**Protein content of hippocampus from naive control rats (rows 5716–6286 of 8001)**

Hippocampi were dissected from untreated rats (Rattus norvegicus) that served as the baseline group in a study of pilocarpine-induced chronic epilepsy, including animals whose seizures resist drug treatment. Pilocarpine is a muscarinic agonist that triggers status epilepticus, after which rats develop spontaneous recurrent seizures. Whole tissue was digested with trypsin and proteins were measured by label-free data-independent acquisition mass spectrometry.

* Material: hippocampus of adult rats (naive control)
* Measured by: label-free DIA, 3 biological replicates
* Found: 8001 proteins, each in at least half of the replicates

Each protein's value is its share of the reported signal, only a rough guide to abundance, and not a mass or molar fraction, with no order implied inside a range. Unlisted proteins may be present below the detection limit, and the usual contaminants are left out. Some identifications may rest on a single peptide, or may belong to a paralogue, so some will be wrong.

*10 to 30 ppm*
1700009N14Rikl (GTP-binding nuclear protein Ran); Aar2 (Protein AAR2 homolog); Aatk (non-specific serine/threonine protein kinase); Abca5 (Cholesterol transporter ABCA5); Abhd1 (Protein ABHD1); Abhd17c (Alpha/beta hydrolase domain-containing protein 17C); Abhd5 (1-acylglycerol-3-phosphate O-acyltransferase ABHD5); Abl1 (Tyrosine-protein kinase); Acap3 (Arf-GAP with coiled-coil, ANK repeat and PH domain-containing protein); Adarb1 (Double-stranded RNA-specific editase 1); Adipoq (Adiponectin, C1Q and collagen domain containing); Adra1b (Alpha-1B adrenergic receptor); Aftph (Aftiphilin); Ag2 (Uncharacterized protein C11orf96 homolog); Agps (Alkyldihydroxyacetonephosphate synthase, peroxisomal); Akap8l (A-kinase anchoring protein 8 like); Alas1 (5-aminolevulinate synthase, non-specific, mitochondrial).
Aldh1a2 (Retinal dehydrogenase 2); Amot (Angiomotin); Anapc7 (Anaphase-promoting complex subunit 7); Ankrd13a (Ankyrin repeat domain 13a); Ankrd34b (RCG44763); Ankrd50 (Ankyrin repeat domain containing 50); Ano3 (Anoctamin); Ano6 (Anoctamin); Antkmt (Adenine nucleotide translocase lysine methyltransferase); Arhgdib (Rho GDP dissociation inhibitor beta); Arhgef6 (Rho guanine nucleotide exchange factor 6); Arid1b (AT-rich interaction domain 1B); Arl6ip4 (ADP-ribosylation factor-like protein 6-interacting protein 4); Arrb2 (Beta-arrestin-2); Atg101 (Autophagy-related protein 101); Atg12 (Ubiquitin-like protein ATG12); Atg14 (Beclin 1-associated autophagy-related key regulator).
Atp11b (Phospholipid-transporting ATPase); Bag4 (BAG family molecular chaperone regulator 4); Baz1b (Tyrosine-protein kinase BAZ1B); Bfar (Bifunctional apoptosis regulator); Bicd2 (BICD cargo adaptor 2); Bnip3l (BCL2 interacting protein 3 like); Bod1 (Biorientation of chromosomes in cell division protein 1); Brd4 (Bromodomain containing 4); C4 (Complement C4); C5h1orf122 (RGD1559909 (Predicted), isoform CRA_b); C9h2orf49 (Ashwin); Caap1 (Similar to RIKEN cDNA 5830433M19, isoform CRA_a); Cacna1i (Voltage-dependent T-type calcium channel subunit alpha-1I); Cant1 (Soluble calcium-activated nucleotidase 1); Capn1 (Calpain-1 catalytic subunit); Carmil1 (Capping protein regulator and myosin 1 linker 1); Caskin2 (Caskin-2).
Cbll1 (E3 ubiquitin-protein ligase Hakai); Cd151 (CD151 antigen); Cdc123 (Translation initiation factor eIF2 assembly protein); Cdc37l1 (Hsp90 co-chaperone Cdc37-like 1); Cep41 (Centrosomal protein of 41 kDa); Cers4 (Longevity assurance homolog 4 (S. cerevisiae) (Predicted)); Cfap300 (Cilia- and flagella-associated protein 300); Champ1 (Chromosome alignment-maintaining phosphoprotein 1); Chd5 (Chromodomain-helicase-DNA-binding protein 5); Clcn2 (Chloride channel protein 2); Cldn12 (Claudin-12); Cldn5 (Claudin-5); Cmtr1 (Cap-specific mRNA (nucleoside-2'-O-)-methyltransferase 1); Cnn1 (Calponin-1); Cnot7 (poly(A)-specific ribonuclease); Cog8 (Conserved oligomeric Golgi complex subunit 8); Col4a1 (Collagen type IV alpha 1 chain).
Cox10 (Protoheme IX farnesyltransferase, mitochondrial); Cox19 (Cytochrome c oxidase assembly protein COX19); Cpsf1; Cpsf2 (Cleavage and polyadenylation specificity factor subunit 2); Creg1 (Cellular repressor of E1A-stimulated genes 1); Creld2 (Protein disulfide isomerase Creld2); Crp (C-reactive protein); Cstf1 (Cleavage stimulation factor subunit 1); Ctbs (Di-N-acetylchitobiase); Ctnnbip1 (Beta-catenin-interacting protein 1); Ctr9 (RNA polymerase-associated protein CTR9 homolog); Ctsh (Pro-cathepsin H); Cwc27 (Spliceosome-associated protein CWC27 homolog); Dab1 (Disabled homolog 1); Dbh (Dopamine beta-hydroxylase); Ddx20 (Probable ATP-dependent RNA helicase DDX20); Ddx3y (RNA helicase).
Derpc (Decreased expression in renal and prostate cancer protein); Des (Desmin); Dhx29 (ATP-dependent RNA helicase DHX29); Dipk1b (Divergent protein kinase domain 1B); Dlg5 (Discs large MAGUK scaffold protein 5); Dmac2 (Distal membrane-arm assembly complex protein 2); Dmgdh (Dimethylglycine dehydrogenase, mitochondrial); Dnajb12 (RCG22093, isoform CRA_a); Dnase1l1 (Deoxyribonuclease-1-like 1); Dop1b (DOP1 leucine zipper like protein B); Dpy19l3 (Dpy-19-like 3 (C. elegans) (Predicted)); Dpyd (Dihydropyrimidine dehydrogenase [NADP(+)]); Dpys (Dihydropyrimidinase); Dync2h1 (Cytoplasmic dynein 2 heavy chain 1); Ears2 (Nondiscriminating glutamyl-tRNA synthetase EARS2, mitochondrial); Eef1akmt2 (EEF1A lysine methyltransferase 2); Eif4enif1 (Eukaryotic translation initiation factor 4E nuclear import factor 1).
Elovl4 (Elongation of very long chain fatty acids protein 4); Enc1 (Nuclear restricted protein in brain); ENSRNOG00000063289; Entpd6 (Ectonucleoside triphosphate diphosphohydrolase 6); Ep400 (E1A-binding protein p400); Ephx4 (Epoxide hydrolase 4); Fads6 (Fatty acid desaturase domain family, member 6 (Predicted)); Fam110b (Protein FAM110B); Fam168a (Family with sequence similarity 168, member A); Fam89b (Leucine repeat adapter protein 25); Fbxo22 (F-box protein 22); Fbxo44 (F-box protein 44); Fbxo45 (F-box/SPRY domain-containing protein 1); Fermt3 (Similar to cDNA sequence BC032204 (Predicted)); Fgf2 (Fibroblast growth factor 2); Fhip2b (FHF complex subunit HOOK interacting protein 2B); Flrt1 (Leucine-rich repeat transmembrane protein FLRT1).
Frg1 (Protein FRG1); Frk (Tyrosine-protein kinase FRK); Frmd8 (FERM domain-containing protein 8); Frmpd4 (FERM and PDZ domain-containing protein 4); Fryl (FRY like transcription coactivator); Fut8 (Alpha-(1,6)-fucosyltransferase); Gab2 (GRB2-associated-binding protein 2); Gdpd2 (Glycerophosphodiester phosphodiesterase domain containing 2 (Predicted), isoform CRA_a); Gfra1 (GDNF family receptor alpha-1); Gid4 (RCG33430, isoform CRA_a); Gigyf1 (PERQ amino acid rich, with GYF domain 1 (Predicted)); Glcci1; Gnal (Guanine nucleotide-binding protein G(olf) subunit alpha); Gng11 (Guanine nucleotide-binding protein G(I)/G(S)/G(O) subunit gamma-11); Gpat4 (Glycerol-3-phosphate acyltransferase 4); Gpx7 (Glutathione peroxidase); Grip2 (Glutamate receptor-interacting protein 2).
Gstt1 (Glutathione S-transferase theta-1); Gtf2f2 (General transcription factor IIF subunit 2); H1f10 (H1.10 linker histone); Herc2 (E3 ubiquitin-protein ligase HERC2); Hexd; Homer3 (Homer protein homolog 3); Icam2 (Intercellular adhesion molecule 2); Icmt (Protein-S-isoprenylcysteine O-methyltransferase); Ift25 (Intraflagellar transport protein 25 homolog); Ift74 (Intraflagellar transport 74 homolog (Chlamydomonas)); Ighg (Ighg protein); Ighm (Immunoglobulin heavy constant epsilon); Inppl1 (Phosphatidylinositol 3,4,5-trisphosphate 5-phosphatase 2); Ints3 (Integrator complex subunit 3); Irf2bp1 (Interferon regulatory factor 2 binding protein 1 (Predicted)); Itgb2 (Integrin beta); Itpkb (Inositol-trisphosphate 3-kinase B).
Jak1 (Tyrosine-protein kinase); Jmy (Junction mediating and regulatory protein, p53 cofactor); Kbtbd2 (Kelch repeat and BTB (POZ) domain containing 2 (Predicted), isoform CRA_a); Kcnh3 (Voltage-gated inwardly rectifying potassium channel KCNH3); Kcnk12 (Potassium channel subfamily K member 12); Kcnq5 (Potassium voltage-gated channel subfamily Q member 5); Kcnt1 (Potassium channel subfamily T member 1); Kctd13 (PDIP1); Kdsr (3-dehydrosphinganine reductase); Klhl3 (Kelch-like protein 3); Krit1 (Krev interaction trapped protein 1); L3hypdh (trans-L-3-hydroxyproline dehydratase); Larp4 (La ribonucleoprotein 4); Layn (Layilin); Lgals9 (Galectin-9); Lhfpl6 (LHFPL tetraspan subfamily member 6 protein); Lipj (Lipase).
Lipo1 (Lipase); Lmbr1 (Limb development membrane protein 1); Lmod1 (Leiomodin-1); Lonrf2 (LON peptidase N-terminal domain and ring finger 2); Lpin3 (phosphatidate phosphatase); Lpo (Lactoperoxidase); Lrfn3 (Leucine-rich repeat and fibronectin type-III domain-containing protein 3); Lrp11 (Low-density lipoprotein receptor-related protein 11); Lrrc20 (Similar to Leucine rich repeat containing 20 (Predicted)); Lrrc75a; Lrrn1 (Leucine-rich repeat neuronal protein 1); Mad1l1 (Mitotic arrest deficient 1 like 1); Manba (Beta-mannosidase); Mapk4 (Mitogen-activated protein kinase 4); Mapkapk2 (non-specific serine/threonine protein kinase); Mars2 (Methionine--tRNA ligase, mitochondrial); Mbd3 (Methyl-CpG binding domain protein 3).
Mblac1 (Metallo-beta-lactamase domain-containing protein 1); Mctp1 (Multiple C2 and transmembrane domain-containing protein 1); Mdga1 (MAM domain-containing glycosylphosphatidylinositol anchor protein 1); Mest (Mesoderm-specific transcript homolog protein); Mettl15 (12S rRNA N(4)-cytidine methyltransferase METTL15); Mical1 ([F-actin]-monooxygenase MICAL1); Mmd (Monocyte to macrophage differentiation factor); Mocs3 (Adenylyltransferase and sulfurtransferase MOCS3); Mon1a (Vacuolar fusion protein MON1 homolog); Mon1b (Vacuolar fusion protein MON1 homolog); Morc3 (MORC family CW-type zinc finger 3); Morf4l1 (Mortality factor 4-like protein 1); Mrpl27 (Large ribosomal subunit protein bL27m); Mrpl3 (Large ribosomal subunit protein uL3m); Mrpl34 (Large ribosomal subunit protein bL34m); Mrps17 (Small ribosomal subunit protein uS17m); Mta3 (Metastasis associated 1 family, member 3).
Mtrex (Mtr4 exosome RNA helicase); Ndufc1 (NADH dehydrogenase [ubiquinone] 1 subunit C1, mitochondrial); Nfia (Nuclear factor 1 A-type); Nfix (Nuclear factor 1); Nicol1; Nlk (Serine/threonine-protein kinase NLK); Nob1 (RNA-binding protein NOB1); Nosip (Nitric oxide synthase-interacting protein); Nr2c2 (Nuclear receptor subfamily 2 group C member 2); Nrip3 (Nuclear receptor interacting protein 3 (Predicted), isoform CRA_a); Nrm (Nurim); Nt5c (RCG34032); Nufip2 (Nuclear FMR1 interacting protein 2); Ogn (Mimecan); Osbpl3 (Oxysterol-binding protein); Pabir1 (P2R1A-PPP2R2A-interacting phosphatase regulator 1); Paip2b (Uncharacterized protein RGD1307930_predicted).
Paxx (PAXX, non-homologous end joining factor); Pcdh19 (Protocadherin-19); Pdlim1 (PDZ and LIM domain protein 1); Pex11b (Peroxisomal biogenesis factor 11 beta); Pgap4 (GPI-N-acetylgalactosamine transferase PGAP4); Pgm5 (Phosphoglucomutase-like protein 5); Phf14 (PHD finger protein 14); Phkg2 (Phosphorylase b kinase gamma catalytic chain, liver/testis isoform); Phlpp2 (PH domain leucine-rich repeat-containing protein phosphatase 2); Phykpl (5-phosphohydroxy-L-lysine phospho-lyase); Pik3r2 (Phosphatidylinositol 3-kinase regulatory subunit beta); Plcxd2 (Phosphatidylinositol-specific phospholipase C, X domain containing 2); Plekha1 (Pleckstrin homology domain containing A1); Plekha2 (Pleckstrin homology domain containing A2); Plekhd1 (Pleckstrin homology domain-containing family D member 1); Plekhf2 (Pleckstrin homology domain-containing family F member 2); Plekhm2 (Pleckstrin homology domain-containing family M member 2).
Plg (Plasminogen); Podxl2 (Podocalyxin-like 2); Polb (DNA polymerase beta); Polr1d (DNA-directed RNA polymerases I and III subunit RPAC2); Polr2j (Polymerase (RNA) II (DNA directed) polypeptide J (Predicted)); Polr3f (DNA-directed RNA polymerase III subunit RPC6); Ppil3 (Peptidyl-prolyl cis-trans isomerase-like 3); Ppil4 (Peptidyl-prolyl cis-trans isomerase); Prkg1 (Protein kinase cGMP-dependent 1); Prmt7 (Protein arginine N-methyltransferase 7); Prpf38a (Pre-mRNA-splicing factor 38A); Ptdss1 (Phosphatidylserine synthase 1); Ptpdc1 (Protein tyrosine phosphatase domain-containing protein 1); Ptpn3 (Tyrosine-protein phosphatase non-receptor type); Pxk (PX domain-containing protein kinase-like protein); Qrsl1 (Glutamyl-tRNA(Gln) amidotransferase subunit A, mitochondrial); Qtrt1 (Queuine tRNA-ribosyltransferase catalytic subunit 1).
Qtrt2 (Queuine tRNA-ribosyltransferase accessory subunit 2); Rab26 (Ras-related protein Rab-26); Rapgefl1 (Rap guanine nucleotide exchange factor like 1); rCG_47053 (RCG47053); Recql (ATP-dependent DNA helicase Q1); Rela (Transcription factor p65); Rln3 (Relaxin-3); Rnasel (Ribonuclease L (2',5'-oligoisoadenylate synthetase-dependent)); Rnf157 (E3 ubiquitin ligase Rnf157); Rnf2 (E3 ubiquitin-protein ligase RING2); Rock1 (Rho-associated protein kinase 1); Rpa1 (Replication protein A subunit); Rpa3 (Replication protein A 14 kDa subunit); Rpap1 (RNA polymerase II-associated protein 1); Rpp30 (Ribonuclease P protein subunit p30); Rprd1b (Regulation of nuclear pre-mRNA domain-containing protein); Rps24-ps17 (40S ribosomal protein S24).
Rtl8a (Retrotransposon Gag like 8A); Samd4b (Sterile alpha motif domain containing 4B); Satb2 (DNA-binding protein SATB); Scarb1 (Scavenger receptor class B member 1); Sec14l1 (SEC14-like protein 1); Serac1 (Protein SERAC1); Sesn3 (Sestrin 3 (Predicted)); Sgcb (Beta-sarcoglycan); Sgsm3 (Small G protein signaling modulator 3); Sh3bp4 (SH3 domain-binding protein 4); Sharpin (Sharpin); Sipa1l3 (RCG54282); Slc10a4 (Sodium/bile acid cotransporter 4); Slc18a3 (Vesicular acetylcholine transporter); Slc25a17_predicted (Solute carrier family 25 (Mitochondrial carrier, peroxisomal membrane protein), member 17 (Predicted), isoform CRA_b); Slc29a2 (Equilibrative nucleoside transporter 2); Slc34a1 (Sodium-dependent phosphate transport protein 2A).
Slc35e1 (Solute carrier family 35 member E1); Slc37a4 (Solute carrier family 37 member 4); Slc38a2 (Sodium-coupled neutral amino acid symporter 2); Slc39a12 (Zinc transporter ZIP12); Slc43a2 (Large neutral amino acids transporter small subunit 4); Slc5a3 (Sodium/myo-inositol cotransporter); Slc6a20 (Sodium- and chloride-dependent transporter XTRP3); Slc6a6 (Sodium- and chloride-dependent taurine transporter); Slc7a1 (High affinity cationic amino acid transporter 1); Slfnl1 (Schlafen-like protein 1); Slit1 (Slit homolog 1 protein); Slitrk3 (SLIT and NTRK-like family, member 3 (Predicted), isoform CRA_a); Smarcc1 (SWI/SNF related, matrix associated, actin dependent regulator of chromatin, subfamily c, member 1); Smarcd3 (SWI/SNF related, matrix associated, actin dependent regulator of chromatin, subfamily d, member 3); Smim8 (Small integral membrane protein 8); Smpd1 (Sphingomyelin phosphodiesterase 1, acid lysosomal, isoform CRA_b); Snn (Stannin).
Snupn (Snurportin-1); Snx10 (Sorting nexin 10); Snx13 (Sorting nexin 13); Snx19 (Sorting nexin-19); Spag9; Spns1 (Protein spinster homolog 1); Srcap (Snf2-related CREBBP activator protein); Srd5a3 (Polyprenal reductase); Srp19 (Signal recognition particle 19 kDa protein); Ssh2 (protein-serine/threonine phosphatase); Stn1 (CST complex subunit STN1); Sts (Steryl-sulfatase); Stx18 (Syntaxin-18); Stx3 (Syntaxin-3); Sybu (Syntabulin); Syndig1 (Synapse differentiation-inducing gene protein 1); Syt13 (Synaptotagmin-13).
Tbl1x (TBL1X/Y related 1); Tdrd3 (Tudor domain-containing protein 3); Tdrp (Testis development-related protein); Thoc3 (THO complex subunit 3); Tlcd1 (TLC domain-containing protein 1); Tmem100 (Transmembrane protein 100); Tmem104; Tmem106b (Transmembrane protein 106B); Tmem115 (Transmembrane protein 115 (Predicted)); Tmem130 (Transmembrane protein 130); Tmem165 (Putative divalent cation/proton antiporter TMEM165); Tmem177 (Transmembrane protein 177); Tmem41b (Transmembrane protein 41B); Tmem74b (RCG37457); Tmlhe (Trimethyllysine dioxygenase, mitochondrial); Tnfrsf21 (Tumor necrosis factor receptor superfamily member 21); Tns2 (Tensin 2).
Tor1a (Torsin-1A); Tram1 (Translocating chain-associated membrane protein 1); Trip4 (Activating signal cointegrator 1); Tspan14 (Tetraspanin); Ttbk2 (Tau tubulin kinase 2); Ttc39c (Tetratricopeptide repeat protein 39C); Ttll1 (Polyglutamylase complex subunit TTLL1); Tubgcp4 (Gamma-tubulin complex component); Txnl4b (Thioredoxin-like protein); Ubash3b (Ubiquitin associated and SH3 domain containing, B); Ubr7 (Ubiquitin protein ligase E3 component n-recognin 7); Ufsp1 (RCG21219); Ulk3 (Serine/threonine-protein kinase ULK3); Unc119b (Malectin); Unc13b (Protein unc-13 homolog B); Unc5d (Netrin receptor UNC5D); Unk (Unk zinc finger).
Upf3b (UPF3B, regulator of nonsense mediated mRNA decay); Usp30 (Ubiquitin carboxyl-terminal hydrolase 30); Usp6nl (USP6 N-terminal-like protein); Vma12 (Vacuolar ATPase assembly protein VMA12); Vps37c (VPS37C subunit of ESCRT-I); Vps9d1 (Similar to chromosome 16 open reading frame 7 (Predicted), isoform CRA_a); Vsir (Platelet receptor Gi24); Vwa5al1 (von Willebrand factor A domain-containing protein 5A); Wdr18 (WD repeat-containing protein 18); Wdr59 (WD repeat domain 59); Wipf1 (WAS/WASL-interacting protein family member 1); Xpo6 (Exportin 6); Xpot; Yipf1 (Protein YIPF1); Zdhhc23 (Palmitoyltransferase ZDHHC23); Zmiz1 (Zinc finger, MIZ-type containing 1).

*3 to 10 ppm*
A1i3 (Alpha-1-inhibitor 3); Actl6a (Actin-like protein 6A); Acvr1b (Activin receptor type-1B); Ahnak2 (AHNAK nucleoprotein 2); Akap6 (A-kinase anchor protein 6); Anapc5 (Anaphase-promoting complex subunit 5); Apoa1 (Apolipoprotein A-I); Arap1 (Arf-GAP with Rho-GAP domain, ANK repeat and PH domain-containing protein 1); Arhgef10 (Rho guanine nucleotide exchange factor 10); Armc9 (LisH domain-containing protein ARMC9); Asic1 (Acid-sensing ion channel 1); Atp11c (Phospholipid-transporting ATPase); Atp9b (Probable phospholipid-transporting ATPase IIB).
Bltp2 (Ribosomal protein S6 kinase related); C2cd2 (C2 calcium-dependent domain containing 2); C5h1orf216 (Uncharacterized protein RGD1563072_predicted); Ca11 (Carbonic anhydrase-related protein 11); Ca8 (Carbonic anhydrase-related protein); Ccdc186 (Coiled-coil domain containing 186); Ccndbp1 (Cyclin-D1-binding protein 1); Cdh12 (Cadherin-12); Cdkn2aip (CDKN2A-interacting protein); Cgref1 (Cell growth regulator with EF hand domain protein 1); Chchd7 (Coiled-coil-helix-coiled-coil-helix domain-containing protein 7); Cnpy4 (Canopy 4 homolog (Zebrafish)); Cntnap3 (Contactin associated protein family member 3).
Coa6 (Cytochrome c oxidase assembly factor 6); Cog1 (Conserved oligomeric Golgi complex subunit 1); Cryz (Quinone oxidoreductase); Ctu2 (Cytoplasmic tRNA 2-thiolation protein 2); Cwc15 (Spliceosome-associated protein CWC15 homolog); Cyp4f4 (Cytochrome P450 4F4); Dapk3 (Death-associated protein kinase 3); Dbr1 (Lariat debranching enzyme); Ddr1 (Epithelial discoidin domain-containing receptor 1); Dera (Deoxyribose-phosphate aldolase); Dis3 (Exosome complex exonuclease RRP44); Dpf2 (D4, zinc and double PHD fingers family 2 (Predicted)); Eepd1 (Endonuclease/exonuclease/phosphatase family domain-containing protein 1).
Egr3 (Early growth response protein 3); Elp4 (Elongator complex protein 4); Enpp4 (Bis(5'-adenosyl)-triphosphatase ENPP4); ENSRNOG00000067560; ENSRNOG00000067603 (Ig-like domain-containing protein); ENSRNOG00000068772 (Ig-like domain-containing protein); ENSRNOG00000069396; Ercc1 (DNA excision repair protein ERCC-1); Erich5 (RCG59978); Exosc10 (Exosome complex component 10); Exosc5 (Exosome complex component RRP46); Exosc8 (Exosome complex component RRP43); Fam50a (Similar to XAP-5 protein (Predicted), isoform CRA_a).
Fastkd2 (FAST kinase domain-containing protein 2, mitochondrial); Fbxo10 (F-box only protein 10); Fbxw5 (F-box/WD repeat-containing protein 5); Fmc1 (Protein FMC1 homolog); Fmo1 (Flavin-containing monooxygenase 1); Fut9 (4-galactosyl-N-acetylglucosaminide 3-alpha-L-fucosyltransferase 9); Gab1 (Growth factor receptor bound protein 2-associated protein 1 (Predicted), isoform CRA_a); Gal3st3 (Galactose-3-O-sulfotransferase 3); Gpatch11 (G patch domain-containing protein 11); Gpr26 (G-protein coupled receptor 26); Guf1 (Similar to expressed sequence AA407526 isoform a (Predicted)); Gusb (Beta-glucuronidase); Haghl (Hydroxyacylglutathione hydrolase-like).
Hook1 (Hook microtubule-tethering protein 1); Hs6st2 (Heparan-sulfate 6-O-sulfotransferase); Icam1 (Intercellular adhesion molecule 1); Ifi35 (Interferon-induced protein 35); Ints11 (Integrator complex subunit 11); Ipo8 (Importin 8); Iqcb1 (IQ calmodulin-binding motif-containing protein 1); Irak1 (Interleukin-1 receptor-associated kinase 1); Irf3 (Interferon regulatory factor 3); Itgb5 (Integrin beta); Jmjd3 (Jumonji domain-containing 3); Kcnh7 (Voltage-gated inwardly rectifying potassium channel KCNH7); Kcnq3 (Potassium voltage-gated channel subfamily KQT member 3).
Kctd21 (RCG39794); Keap1 (Kelch-like ECH-associated protein 1); Ldlr (Low-density lipoprotein receptor); Leo1 (RNA polymerase-associated protein LEO1); Lingo2 (RCG54857); Lipa (Lysosomal acid lipase/cholesteryl ester hydrolase); Lipt1 (Lipoyl amidotransferase LIPT1, mitochondrial); Mafg (Transcription factor MafG); Maged2 (Melanoma-associated antigen D1); Map3k20 (Mitogen-activated protein kinase kinase kinase 20); Mapk14 (Mitogen-activated protein kinase 14); Mapk8ip2 (C-Jun-amino-terminal kinase-interacting protein 2); Mb (Myoglobin).
Mbnl1 (Muscleblind-like protein 1); Micos10 (MICOS complex subunit Mic10); Mrpl23 (Large ribosomal subunit protein uL23m); Mrpl32 (Large ribosomal subunit protein bL32m); Mrps18c (Small ribosomal subunit protein bS18m); Naa16 (RCG36843); Naa80 (N-alpha-acetyltransferase 80); Nbeal1 (Neurobeachin-like 1); Ncor1 (Nuclear receptor co-repressor 1); Nelfa (Negative elongation factor complex member A); Neto1 (Neuropilin and tolloid-like protein 1); Neu1 (Sialidase-1); Nhlrc3 (NHL repeat-containing protein 3).
Nicn1 (Nicolin 1, tubulin polyglutamylase complex subunit); Nop16 (Nucleolar protein 16); Npc1 (NPC intracellular cholesterol transporter 1); Npr1 (Atrial natriuretic peptide receptor 1); Nprl3 (GATOR complex protein NPRL3); Nsg1 (Neuronal vesicle trafficking-associated protein 1); Ntaq1 (Protein N-terminal glutamine amidohydrolase); Nup88 (Nuclear pore complex protein Nup88); Optn (Optineurin); Otud4 (ubiquitinyl hydrolase 1); Pbld (Phenazine biosynthesis-like domain-containing protein); Pcdhga2 (RCG49295, isoform CRA_d); Pcnx3 (Pecanex-like protein).
Pdcd4 (Programmed cell death protein 4); Pdlim7 (PDZ and LIM domain protein 7); Pdrg1 (p53 and DNA damage-regulated protein 1); Pecam1 (Platelet endothelial cell adhesion molecule); Phf20l1 (PHD finger protein 20-like protein 1); Pja1 (RING-type E3 ubiquitin transferase); Pkp2 (Plakophilin-2); Plekhf1 (Pleckstrin homology domain-containing family F member 1); Plekho2; Pogz (Pogo transposable element derived with ZNF domain); Polr2g (DNA-directed RNA polymerase II subunit RPB7); Ppp4r3a (SMEK homolog 1); Ppp4r4 (Serine/threonine-protein phosphatase 4 regulatory subunit 4).
Psip1; Ptbp3 (Polypyrimidine tract-binding protein 3); Ptprm (protein-tyrosine-phosphatase); Rad50 (DNA repair protein RAD50); Rbbp6 (E3 ubiquitin-protein ligase RBBP6); Rbfox2 (RNA binding protein fox-1 homolog 2); rCG_38687 (RCG38687); Rhbdl3 (Rhomboid-related protein 3); Rnf20; Rsl1d1 (Ribosomal L1 domain-containing protein 1); Rundc3b (RUN domain-containing protein 3B); Saraf (Store-operated calcium entry-associated regulatory factor); Scamp2 (Secretory carrier-associated membrane protein).
Senp3 (SUMO specific peptidase 3); Sgce (Epsilon-sarcoglycan); Sh2d3c (SH2 domain containing 3C); Sh3pxd2b (SH3 and PX domain-containing protein 2B); Sipa1; Slain2 (SLAIN motif family, member 2); Slc25a53 (RCG56853, isoform CRA_a); Slc30a5 (Zinc transporter); Slc35b2 (Adenosine 3'-phospho 5'-phosphosulfate transporter 1); Slc4a2 (Anion exchange protein 2); Slc5a7 (High affinity choline transporter 1); Slitrk2 (RCG49913); SLOC-1 (Calcium-activated potassium channel).
Smg9 (Nonsense-mediated mRNA decay factor SMG9); Spacdr (TSC22 domain family, member 4); Ssr3 (Translocon-associated protein subunit gamma); Sult1c1 (Sulfotransferase 1C1); Tanc1 (Protein TANC1); Tcaf1 (Similar to mKIAA0738 protein (Predicted), isoform CRA_a); Tfip11 (Tuftelin-interacting protein 11); Tgfb1i1 (Transforming growth factor beta-1-induced transcript 1 protein); Timp2 (Metalloproteinase inhibitor 2); Tlcd3b (TLC domain containing 3B); Tmem119 (RCG21543); Tmem120a (Transmembrane protein 120A); Tmem132e (Transmembrane protein 132E).
Tmem266 (Transmembrane protein 266); Tmem62 (Transmembrane protein 62); Tnk2 (Activated CDC42 kinase 1); Tox4 (TOX high mobility group box family member 4); Tpgs1 (RCG29268); Trir (RCG51149); Trrap (Transformation/transcription domain-associated protein); Tvp23b (Golgi apparatus membrane protein TVP23 homolog); Txlna (Taxilin alpha); Ubr2 (E3 ubiquitin-protein ligase); Uevld (UEV and lactate/malate dehyrogenase domains); Unc13c (Protein unc-13 homolog C); Urgcp (Upregulator of cell proliferation).
Wdr24 (GATOR2 complex protein WDR24); Wls (Protein wntless homolog); Wwp2 (E3 ubiquitin-protein ligase); Xiap (E3 ubiquitin-protein ligase XIAP); Xylb (Xylulose kinase); Ybx3 (Y-box-binding protein 3); Yipf3 (Protein YIPF3); Yod1 (Ubiquitin thioesterase OTU1); Yrdc (Threonylcarbamoyl-AMP synthase); Ythdc1 (YTH domain-containing protein 1); Zbed5 (RCG21454); Zbtb20 (Zinc finger and BTB domain-containing protein 20); Zbtb8os (Protein archease).
Zc3h14 (Zinc finger CCCH domain-containing protein 14); Zdhhc14 (Palmitoyltransferase); Zfr2 (Zinc finger RNA binding protein 2).